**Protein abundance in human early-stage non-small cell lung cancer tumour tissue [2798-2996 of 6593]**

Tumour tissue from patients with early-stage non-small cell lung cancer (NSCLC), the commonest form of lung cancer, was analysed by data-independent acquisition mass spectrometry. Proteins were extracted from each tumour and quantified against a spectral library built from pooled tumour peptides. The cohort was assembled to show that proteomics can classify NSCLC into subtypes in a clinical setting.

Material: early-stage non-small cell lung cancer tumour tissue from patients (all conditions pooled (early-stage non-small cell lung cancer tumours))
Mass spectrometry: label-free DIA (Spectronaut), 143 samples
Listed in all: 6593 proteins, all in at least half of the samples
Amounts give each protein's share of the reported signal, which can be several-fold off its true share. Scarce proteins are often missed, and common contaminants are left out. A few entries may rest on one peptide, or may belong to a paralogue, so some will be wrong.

| Rank | Symbol | Share (ppm) | Detected in |
| --- | --- | --- | --- |
| 2798 | KANK2 | 23 | 143/143 |
| 2799 | ITGB4 | 23 | 143/143 |
| 2800 | KPNA2 | 23 | 142/143 |
| 2801 | PARP4 | 23 | 143/143 |
| 2802 | FNDC1 | 23 | 140/143 |
| 2803 | NAT10 | 23 | 143/143 |
| 2804 | CDH13 | 23 | 143/143 |
| 2805 | MIA3 | 23 | 143/143 |
| 2806 | MRPS5 | 23 | 143/143 |
| 2807 | CERS2 | 23 | 143/143 |
| 2808 | ACP2 | 23 | 142/143 |
| 2809 | CHDH | 23 | 143/143 |
| 2810 | KIF13B | 23 | 142/143 |
| 2811 | LANCL2 | 23 | 143/143 |
| 2812 | NMI | 23 | 143/143 |
| 2813 | CRLF3 | 23 | 142/143 |
| 2814 | RDH13 | 23 | 143/143 |
| 2815 | PRUNE1 | 23 | 143/143 |
| 2816 | NTM | 23 | 143/143 |
| 2817 | WDFY1 | 23 | 143/143 |
| 2818 | MEST | 23 | 142/143 |
| 2819 | PFKFB2 | 23 | 143/143 |
| 2820 | NUDT3 | 23 | 143/143 |
| 2821 | CBX1 | 23 | 142/143 |
| 2822 | CNOT1 | 23 | 143/143 |
| 2823 | TBL1XR1 | 23 | 143/143 |
| 2824 | KNTC1 | 23 | 143/143 |
| 2825 | ASAP1 | 23 | 143/143 |
| 2826 | SCAF4 | 23 | 143/143 |
| 2827 | MTIF2 | 23 | 143/143 |
| 2828 | TIAL1 | 23 | 143/143 |
| 2829 | DNPH1 | 23 | 143/143 |
| 2830 | CUL5 | 23 | 143/143 |
| 2831 | ITPA | 23 | 143/143 |
| 2832 | AKR1C3 | 23 | 141/143 |
| 2833 | ADRM1 | 23 | 140/143 |
| 2834 | WDR12 | 23 | 143/143 |
| 2835 | WNK1 | 23 | 143/143 |
| 2836 | SNAP29 | 23 | 143/143 |
| 2837 | LCP2 | 23 | 143/143 |
| 2838 | RAE1 | 23 | 143/143 |
| 2839 | MPRIP | 23 | 143/143 |
| 2840 | PTGS1 | 23 | 143/143 |
| 2841 | P3H2 | 23 | 142/143 |
| 2842 | DNAJA3 | 23 | 143/143 |
| 2843 | DPM3 | 23 | 140/143 |
| 2844 | RTCA | 23 | 143/143 |
| 2845 | ZPR1 | 23 | 143/143 |
| 2846 | UNC13D | 23 | 143/143 |
| 2847 | PTGIS | 23 | 143/143 |
| 2848 | PTPN23 | 23 | 143/143 |
| 2849 | FCHO2 | 23 | 143/143 |
| 2850 | HDHD5 | 23 | 143/143 |
| 2851 | GMPR | 23 | 143/143 |
| 2852 | DPP9 | 23 | 143/143 |
| 2853 | TMBIM6 | 23 | 143/143 |
| 2854 | SHPK | 23 | 143/143 |
| 2855 | NSD3 | 23 | 143/143 |
| 2856 | CCAR1 | 23 | 143/143 |
| 2857 | KYNU | 23 | 143/143 |
| 2858 | AGER | 23 | 138/143 |
| 2859 | SLC27A3 | 23 | 143/143 |
| 2860 | VAMP7 | 23 | 143/143 |
| 2861 | FAHD2A | 23 | 143/143 |
| 2862 | CUL2 | 23 | 143/143 |
| 2863 | MRPS22 | 23 | 143/143 |
| 2864 | LYPLAL1 | 23 | 143/143 |
| 2865 | ENTPD1 | 23 | 143/143 |
| 2866 | SEPTIN6 | 23 | 143/143 |
| 2867 | LPL | 22 | 143/143 |
| 2868 | FCGRT | 22 | 143/143 |
| 2869 | PGM5 | 22 | 143/143 |
| 2870 | OXR1 | 22 | 143/143 |
| 2871 | RAPH1 | 22 | 143/143 |
| 2872 | SAR1B | 22 | 142/143 |
| 2873 | AUP1 | 22 | 143/143 |
| 2874 | PNPO | 22 | 143/143 |
| 2875 | PDS5B | 22 | 143/143 |
| 2876 | AMPD3 | 22 | 141/143 |
| 2877 | VIPAS39 | 22 | 143/143 |
| 2878 | SNX18 | 22 | 143/143 |
| 2879 | APBB1IP | 22 | 143/143 |
| 2880 | TUBB3 | 22 | 143/143 |
| 2881 | VPS26B | 22 | 143/143 |
| 2882 | PAPLN | 22 | 143/143 |
| 2883 | SUPT5H | 22 | 143/143 |
| 2884 | MAVS | 22 | 143/143 |
| 2885 | GIPC1 | 22 | 143/143 |
| 2886 | MAP2 | 22 | 143/143 |
| 2887 | PPM1H | 22 | 143/143 |
| 2888 | PNPLA8 | 22 | 143/143 |
| 2889 | RPS27A | 22 | 143/143 |
| 2890 | PLXNB2 | 22 | 143/143 |
| 2891 | MINDY2 | 22 | 143/143 |
| 2892 | SYNE1 | 22 | 143/143 |
| 2893 | PTK2 | 22 | 143/143 |
| 2894 | MANBA | 22 | 143/143 |
| 2895 | STX5 | 22 | 143/143 |
| 2896 | MARK2 | 22 | 143/143 |
| 2897 | BRI3BP | 22 | 143/143 |
| 2898 | RABGGTB | 22 | 142/143 |
| 2899 | TCF25 | 22 | 143/143 |
| 2900 | RASAL3 | 22 | 143/143 |
| 2901 | VPS51 | 22 | 143/143 |
| 2902 | GYS1 | 22 | 143/143 |
| 2903 | GTF2F2 | 22 | 143/143 |
| 2904 | TP53BP1 | 22 | 143/143 |
| 2905 | WDR18 | 22 | 143/143 |
| 2906 | RNMT | 22 | 143/143 |
| 2907 | SKIC3 | 22 | 143/143 |
| 2908 | SLC25A22 | 22 | 143/143 |
| 2909 | IGHV3-15 | 22 | 138/143 |
| 2910 | AGPAT1 | 22 | 143/143 |
| 2911 | ARMH3 | 22 | 143/143 |
| 2912 | SORBS2 | 22 | 143/143 |
| 2913 | ARHGEF7 | 22 | 143/143 |
| 2914 | CCDC124 | 22 | 143/143 |
| 2915 | FBXO7 | 22 | 143/143 |
| 2916 | COX6C | 22 | 140/143 |
| 2917 | SARS2 | 22 | 143/143 |
| 2918 | PPM1B | 22 | 143/143 |
| 2919 | NUP43 | 22 | 143/143 |
| 2920 | HPCAL1 | 22 | 143/143 |
| 2921 | REEP6 | 22 | 143/143 |
| 2922 | LARP7 | 22 | 143/143 |
| 2923 | ZNF219 | 22 | 141/143 |
| 2924 | PAK1 | 22 | 143/143 |
| 2925 | SNRPG | 22 | 143/143 |
| 2926 | EGFR | 22 | 141/143 |
| 2927 | ARHGAP45 | 22 | 142/143 |
| 2928 | NAA25 | 22 | 143/143 |
| 2929 | FKBP8 | 22 | 142/143 |
| 2930 | FIP1L1 | 22 | 143/143 |
| 2931 | DEFA5 | 22 | 143/143 |
| 2932 | DHRS1 | 22 | 143/143 |
| 2933 | BDH2 | 22 | 143/143 |
| 2934 | NUP50 | 22 | 143/143 |
| 2935 | GPX8 | 22 | 143/143 |
| 2936 | SERPIND1 | 22 | 143/143 |
| 2937 | DHX30 | 22 | 143/143 |
| 2938 | TMEM179B | 22 | 143/143 |
| 2939 | GIMAP4 | 22 | 143/143 |
| 2940 | ARL6IP5 | 21 | 143/143 |
| 2941 | IFIT5 | 21 | 143/143 |
| 2942 | STAM2 | 21 | 143/143 |
| 2943 | PGLYRP2 | 21 | 143/143 |
| 2944 | ABHD14B | 21 | 143/143 |
| 2945 | BASP1 | 21 | 143/143 |
| 2946 | CDH6 | 21 | 143/143 |
| 2947 | NOL6 | 21 | 143/143 |
| 2948 | CIAO2A | 21 | 143/143 |
| 2949 | RCN2 | 21 | 143/143 |
| 2950 | NIFK | 21 | 143/143 |
| 2951 | KIF23 | 21 | 137/143 |
| 2952 | GTF2B | 21 | 143/143 |
| 2953 | ATG7 | 21 | 143/143 |
| 2954 | THRAP3 | 21 | 143/143 |
| 2955 | MMP9 | 21 | 143/143 |
| 2956 | ABI1 | 21 | 143/143 |
| 2957 | THOC6 | 21 | 143/143 |
| 2958 | NAT14 | 21 | 143/143 |
| 2959 | GSK3B | 21 | 143/143 |
| 2960 | TIMM17B | 21 | 143/143 |
| 2961 | TBCC | 21 | 143/143 |
| 2962 | COG1 | 21 | 143/143 |
| 2963 | THOC2 | 21 | 143/143 |
| 2964 | GYG1 | 21 | 143/143 |
| 2965 | ACSL4 | 21 | 143/143 |
| 2966 | IK | 21 | 143/143 |
| 2967 | COL4A6 | 21 | 140/143 |
| 2968 | MRPL39 | 21 | 143/143 |
| 2969 | DNAAF5 | 21 | 143/143 |
| 2970 | PIK3CG | 21 | 143/143 |
| 2971 | TJAP1 | 21 | 143/143 |
| 2972 | NMNAT3 | 21 | 143/143 |
| 2973 | ANK3 | 21 | 143/143 |
| 2974 | PPIL3 | 21 | 143/143 |
| 2975 | RAF1 | 21 | 143/143 |
| 2976 | ARMCX3 | 21 | 143/143 |
| 2977 | FADD | 21 | 143/143 |
| 2978 | CCNK | 21 | 143/143 |
| 2979 | DCAKD | 21 | 143/143 |
| 2980 | LSM3 | 21 | 143/143 |
| 2981 | TMEM35B | 21 | 142/143 |
| 2982 | EHHADH | 21 | 143/143 |
| 2983 | PRCP | 21 | 143/143 |
| 2984 | PHYHD1 | 21 | 143/143 |
| 2985 | GOLM1 | 21 | 143/143 |
| 2986 | RNASE2 | 21 | 143/143 |
| 2987 | POLR2H | 21 | 143/143 |
| 2988 | PYCR3 | 21 | 143/143 |
| 2989 | ALG6 | 21 | 139/143 |
| 2990 | GALC | 21 | 143/143 |
| 2991 | ANGPTL2 | 21 | 143/143 |
| 2992 | SAR1A | 21 | 143/143 |
| 2993 | ALDH1A3 | 21 | 142/143 |
| 2994 | ISG20 | 21 | 143/143 |
| 2995 | DDX60 | 21 | 143/143 |
| 2996 | EXOC3 | 21 | 143/143 |